## dadX Alanine racemase, catabolic, Escherichia coli

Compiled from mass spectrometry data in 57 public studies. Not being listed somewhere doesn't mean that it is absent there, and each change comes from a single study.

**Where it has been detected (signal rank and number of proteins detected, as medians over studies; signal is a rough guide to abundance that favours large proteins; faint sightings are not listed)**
- biofilm; no. 430 of 2100 (2 studies, 400 to 460)
- cultured cells (Escherichia coli with Piromyces finnis); no. 520 of 1600 (1 study)
- cultured cells; no. 710 of 1900 (49 studies, middle half 510 to 920)
- cultured cells (Escherichia coli with Escherichia phage hildybeyeler); no. 850 of 2400 (1 study)
- cultured cells (Escherichia coli with Escherichia virus T7); no. 1000 of 2700 (1 study)
- adhered cells; no. 720 of 1000 (1 study)
- biofilm (Proteus mirabilis with Escherichia coli); no. 2000 of 5300 (1 study)
- biofilm (Proteus mirabilis with Escherichia coli with Enterococcus faecalis); no. 2200 of 5700 (1 study)

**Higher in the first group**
- dnaKJ deletion vs wild type, in Escherichia coli MG1655 cells grown in LB: 3.8× (n=2)
- dnaKJ and lon deletion vs wild type, in Escherichia coli MG1655 cells grown in LB: 3.6× (n=2)
- ssrA deletion vs wild type, both with pMW118 vector, in Escherichia coli BW25113 cultures carrying the pMW118 vector: 1.6× (n=3)
- norvaline added vs no addition, editing-deficient IleRS with clpB deletion, in Escherichia coli K-12 cells: 2.9× (n=4)
- norvaline added vs no addition, editing-deficient IleRS, in Escherichia coli K-12 cells: 2.8× (n=4)
- aerobic vs anaerobic growth, wild type, in uropathogenic Escherichia coli CFT073 cells grown in MOPS glucose minimal medium: 2.3× (n=3)
- K4M* strain vs K4e parental strain, during mevalonate production, in engineered formatotrophic Escherichia coli K4 strains carrying the mevalonate pathway plasmid: 2× (n=4)
- evolved K4Me2 vs K4e parental strain, during mevalonate production, in engineered formatotrophic Escherichia coli K4 strains carrying the mevalonate pathway plasmid: 4.2× (n=4)
- K4M* strain vs K4e parental strain, in engineered formatotrophic Escherichia coli K4 strains: 1.6× (n=3)
- evolved K4Me2 vs K4e parental strain, in engineered formatotrophic Escherichia coli K4 strains: 2.4× (n=3)
- glucose plus casamino acids vs glucose only, wild type, in Escherichia coli BW25113 cells grown in M9 minimal medium: 7.3× (n=3)
- glucose plus casamino acids vs glucose only, argR deletion, in Escherichia coli BW25113 cells grown in M9 minimal medium: 4.9× (n=3)
- glucose plus casamino acids vs glucose only, strain LY177, in Escherichia coli cells grown in M9 minimal medium: 4.8× (n=3)
- Resc4 expression vs natural metC expression, in soluble fraction of E. coli delta metC cells grown in minimal medium to stationary phase: 17× (n=3)

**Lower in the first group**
- pta mutant vs wild type, in Escherichia coli cells: 1.6× (n=3)
- aerobic vs anaerobic growth, wild type, in Escherichia coli K-12 MG1655 cells grown in MOPS glucose minimal medium: 2.3× (n=3)
- 90 min outgrowth vs stationary phase (0 min), in Escherichia coli K-12 cells growing in LB: 5.6× (n=2)
- miaA deletion vs wild type, in extraintestinal pathogenic Escherichia coli strain UTI89 grown in LB to mid-log phase: 2× (n=3)
- exponential phase vs lag phase, in Escherichia coli K-12 DH5α cells grown in M9LB medium: 1.4× (n=3)
- nitroxoline-resistant mutant M1 vs wild type, in Escherichia coli ATCC 25922 grown to early stationary phase in Mueller-Hinton broth: 3× (n=4)
- nitroxoline-resistant mutant M7 vs wild type, in Escherichia coli ATCC 25922 grown to early stationary phase in Mueller-Hinton broth: 3.5× (n=4)
- nitroxoline-resistant mutant M10 vs wild type, in Escherichia coli ATCC 25922 grown to early stationary phase in Mueller-Hinton broth: 7.8× (n=4)
- lon E240K suppressor vs rnpA49 parent, both at 30 C, in Escherichia coli K-12 MG1655 cultures: 1.3× (n=2)
- lon E240K suppressor vs rnpA49 parent, both at 40 C, in Escherichia coli K-12 MG1655 cultures: 1.5× (n=2)
- corramycin (0.125x MIC) vs DMSO, in Escherichia coli ATCC 25922 cells grown in LB to early stationary phase: 1.6× (n=4)
- tolC ybjP double deletion vs wild type, exponential phase, in Escherichia coli BW25113 cells grown in Mueller Hinton broth, exponential phase: 1.8× (n=3)